## Mus musculus HECT domain E3 ubiquitin protein ligase 4 (Hectd4)

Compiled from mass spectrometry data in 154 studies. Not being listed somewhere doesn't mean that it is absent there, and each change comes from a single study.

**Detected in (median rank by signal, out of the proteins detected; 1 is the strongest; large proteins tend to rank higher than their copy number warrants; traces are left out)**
- reticulocytes [#98 of 2000 (1 study)]
- thoracic aorta [#640 of 7900 (1 study)]
- thalamus [#680 of 8800 (1 study)]
- prefrontal cortex [#1100 of 5600 (4 studies, 290 to 1900)]
- B cells [#1200 of 6000 (1 study)]
- primary neurons [#1500 of 9200 (1 study)]
- neocortex [#1200 of 5100 (1 study)]
- marginal zone B cells [#1300 of 4900 (1 study)]
- spleen B cells [#1400 of 5300 (1 study)]
- cortical neurons [#1600 of 6500 (4 studies, 300 to 1900)]
- splenic marginal zone B cells [#1300 of 4900 (1 study)]
- mixed forebrain culture [#1100 of 3300 (1 study)]
- brain [#1600 of 5800 (22 studies, middle half 780 to 2500)]
- embryonic cerebral cortex [#1800 of 6200 (2 studies, 1500 to 2100)]
- striatum [#1700 of 5100 (5 studies, 1300 to 2300)]
- cerebral cortex [#1900 of 6300 (7 studies, 270 to 3700)]
- Hoxb8-derived neutrophils [#1500 of 3900 (1 study)]
- medial prefrontal cortex [#1200 of 2400 (1 study)]
- hippocampus [#1800 of 5300 (20 studies, middle half 970 to 2700)]
- circle of Willis [#1600 of 4000 (1 study)]
- cortex [#1700 of 4200 (3 studies, 780 to 3900)]
- midbrain [#1900 of 5100 (1 study)]
- cultured hippocampal neurons [#1800 of 4400 (1 study)]
- bEnd.3 cells [#2100 of 5600 (1 study)]
- spinal cord [#1600 of 3300 (1 study)]
- bone marrow [#2600 of 7600 (2 studies, 2500 to 2700)]
- cortico-hippocampal neurons [#1900 of 4000 (1 study)]
- testis [#2500 of 7200 (3 studies, 370 to 4600)]
- proximal colon [#2300 of 5900 (1 study)]
- Hoxb8 progenitor cells [#2100 of 4800 (1 study)]
- podocytes [#2600 of 7400 (1 study)]
- retina [#2100 of 4800 (3 studies, 1800 to 2800)]
- right ventricle [#2200 of 5100 (1 study)]
- distal colon [#2400 of 6000 (1 study)]
- hypothalamus [#2300 of 5500 (2 studies, 1400 to 3200)]
- olfactory bulb [#1900 of 3600 (3 studies, 1200 to 2400)]
- MIN6 cells [#3000 of 8300 (1 study)]
- right atrium [#2400 of 5500 (1 study)]
- dentate gyrus [#2300 of 4700 (1 study)]
- ileum [#2600 of 6100 (1 study)]
- hippocampal neurons [#3000 of 7300 (2 studies, 1800 to 4100)]
- forebrain [#3000 of 7600 (1 study)]
- left atrium [#2700 of 5500 (1 study)]
- cerebellum [#2600 of 5100 (4 studies, 1500 to 3300)]
- heart left ventricle [#2600 of 5100 (1 study)]
- LM3 cells [#2900 of 5800 (1 study)]
- cytotoxic T cells [#3100 of 6800 (3 studies, 3000 to 3300)]
- liver endothelial cells [#2500 of 4100 (1 study)]
- calvaria [#2600 of 4600 (1 study)]
- bone marrow neutrophils [#2600 of 4200 (1 study)]
- blood progenitor cells [#3600 of 8300 (1 study)]
- mini-oocytes [#3100 of 6000 (1 study)]
- mast cells [#3300 of 6600 (1 study)]
- kidney [#3500 of 7400 (4 studies, 2000 to 4700)]
- glomeruli [#4000 of 9700 (1 study)]
- spinal cord stem cell cultures [#2900 of 4900 (1 study)]
- preosteoclasts [#3100 of 5600 (1 study)]
- heart [#3300 of 6200 (2 studies, 2800 to 3800)]
- spleen [#3700 of 7500 (3 studies, 2900 to 4500)]
- Th2 cells [#3600 of 7200 (2 studies)]
- pelvis [#3400 of 6100 (1 study)]
- pancreatic islets [#3700 of 7000 (2 studies, 2700 to 4800)]
- embryonic fibroblasts [#3600 of 6500 (7 studies, 1600 to 4200)]
- glomerulus [#2900 of 4200 (1 study)]
- liver [#3900 of 7400 (11 studies, middle half 2600 to 4300)]
- femur [#3700 of 6200 (1 study)]
- AML cells [#3500 of 5600 (1 study)]
- IMG microglial cells [#4200 of 8100 (1 study)]
- Ba/F3 cells [#3600 of 5700 (1 study)]
- forearm bone [#3900 of 6400 (1 study)]
- lung [#4400 of 7700 (4 studies, 3300 to 5600)]
- large intestine [#4500 of 7300 (1 study)]
- hepatocytes [#4700 of 7700 (2 studies, 4300 to 5000)]
- gonadal white adipocytes [#4700 of 7600 (1 study)]
- embryonic stem cells [#4600 of 7200 (1 study)]
- somites [#4800 of 7500 (1 study)]
- stomach [#4700 of 7100 (1 study)]
- CD8+ T cells [#4900 of 7700 (2 studies, 4700 to 5100)]
- kidney glomerulus [#5300 of 8800 (1 study)]
- hepatoma cells [#5300 of 8600 (1 study)]
- lung fibroblasts [#4800 of 7100 (1 study)]
- fibroblasts [#5200 of 7900 (1 study)]
- anterior presomitic mesoderm [#5200 of 7500 (1 study)]
- pancreas [#5500 of 7900 (1 study)]

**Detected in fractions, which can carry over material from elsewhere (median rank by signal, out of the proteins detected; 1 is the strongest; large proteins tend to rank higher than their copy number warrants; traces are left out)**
- cerebral cortex, cytosol [#180 of 8200 (1 study)]
- hippocampus, cytosol [#180 of 7800 (1 study)]
- cerebral cortex, synaptosomes [#290 of 8100 (1 study)]
- cerebral cortex, synaptoneurosomes [#320 of 8600 (1 study)]
- neocortex, 80S ribosomes [#400 of 2200 (1 study)]
- brain and spinal cord, myelin [#1200 of 4400 (1 study)]
- striatum, synaptosomes [#2300 of 7800 (1 study)]

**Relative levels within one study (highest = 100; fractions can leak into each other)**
- brain 100, liver 46, kidney 42
- brain 100, bone marrow 84, spleen 81, liver 75, down to stomach 37

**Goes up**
- TLR9 ligand added vs none, in wild-type B cells stimulated with anti-IgM and anti-CD40, in splenic CD23+ B cells from mice, purified and stimulated in vitro: 1.5x (n=4)
- TLR9 ligand added vs none, in Rock1 knockout B cells stimulated with anti-IgM and anti-CD40, in splenic CD23+ B cells from mice, purified and stimulated in vitro: 1.3x (n=4)
- 96 h vs 0 h, in mouse embryonic stem cell-derived gastruloids: quantified only in 96 h (n=3)
- 120 h vs 0 h, in mouse embryonic stem cell-derived gastruloids: quantified only in 120 h (n=3)
- day 4 neutrophils vs day 0 progenitors, control cells, in neutrophils differentiated from mouse Hoxb8 cells for 4 days vs mouse Hoxb8 cell-derived progenitors, before differentiation: 1.8x (n=3)
- 4F mini-oocytes (day 21) vs in vivo fully grown oocytes, in oocyte-like cells (mini-oocytes) induced in culture from mouse embryonic stem cells vs fully grown oocytes collected from ovaries of mice: 1.6x (n=3)
- E15.5 vs E14, in neocortex lysate of CD-1 mice: 1.6x (n=3)
- Tekt5 knockout vs wild type, in epididymal spermatozoa of adult C57BL/6J mice: 3.8x (n=3)

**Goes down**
- trametinib plus nintedanib (3 days) vs untreated, in secreted proteins in concentrated culture supernatant of mouse 9091 pancreatic cancer cells: 1.5x (n=3)
- trametinib plus nintedanib (7 days) vs untreated, in secreted proteins in concentrated culture supernatant of mouse 9091 pancreatic cancer cells: 1.7x (n=3)
- LPS + IL-4 stimulation vs naive, in primary B cells from mouse lymph nodes, activated in culture: 2.6x (n=3)
- 4 weeks vs 1 week of age, in brain of C57BL/6J mice: 1.7x (n=9)
- CYLD-deficient vs wild-type, day 3 of reprogramming, in mouse embryonic fibroblasts and early iPSC colonies during reprogramming with Yamanaka factors: 1.6x (n=3)
- CYLD-deficient vs wild-type, day 4 of reprogramming, in mouse embryonic fibroblasts and early iPSC colonies during reprogramming with Yamanaka factors: 1.6x (n=3)
- Lrrc58 knockdown vs scramble shRNA, in liver of adult male C57BL/6J mice: 1.3x (n=7)
- old (24 months) vs young (3 months), in whole lung of C57BL/6 mice: quantified only in young (n=4)
- Maea conditional knockout (Vav1-Cre) vs wild type, in sorted blood reticulocytes of mice: 1.5x (n=2)
- 4 weeks vs 1 week of age, in spleen of C57BL/6J mice: 1.9x (n=10)

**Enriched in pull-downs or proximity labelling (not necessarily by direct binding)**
- anti-SUZ12 IP vs IgG control IP, in immunoprecipitations from nuclear extracts of mouse E14 embryonic stem cells: quantified only in SUZ12 WT (n=3)
- anti-JARID2 IP vs IgG control IP, in immunoprecipitations from nuclear extracts of mouse E14 embryonic stem cells: quantified only in JARID2 WT (n=3)

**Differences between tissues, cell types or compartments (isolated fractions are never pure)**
- brain capillary fraction vs whole brain lysate, in Mus musculus: 1.7x lower (n=4)
- isolated brain endothelial cells vs full brain tissue, in Mus musculus: 12x lower (n=4)
- kidney vs brain, in Mus musculus: 2.4x lower (n=2)
- liver vs brain, in Mus musculus: 2.2x lower (n=2)

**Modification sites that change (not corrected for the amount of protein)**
- S1498 phosphorylation (E9Q2E4): ruxolitinib and EPO vs EPO alone, wild-type JAK2, in mouse Ba/F3 pro-B cells expressing JAK2: 2.5x lower (n=4)
- S1530 phosphorylation (E9Q2E4): BCNU and auranofin (2 h) vs untreated, both without insulin, in 3T3-L1 adipocytes differentiated in culture from fibroblasts: 2.2x higher (n=4)
- T1500 phosphorylation (E9Q2E4): 32 °C vs 37 °C, both in 350 mOsm/l medium, in quiescent primary lung fibroblasts from mice, grown to confluence in culture: 1.6x lower (n=2)
- T2503 phosphorylation (E9Q2E4): dexamethasone vs untreated, both unstimulated, in mouse 3T3-L1 adipocytes differentiated in culture: 1.7x lower (n=4)
- T2503 phosphorylation (E9Q2E4): EPO vs untreated, wild-type JAK2, in mouse Ba/F3 pro-B cells expressing JAK2: 1.8x higher (n=4)
- T2503 phosphorylation (E9Q2E4): 32 °C vs 37 °C, both in 350 mOsm/l medium, in quiescent primary lung fibroblasts from mice, grown to confluence in culture: 1.5x higher (n=2)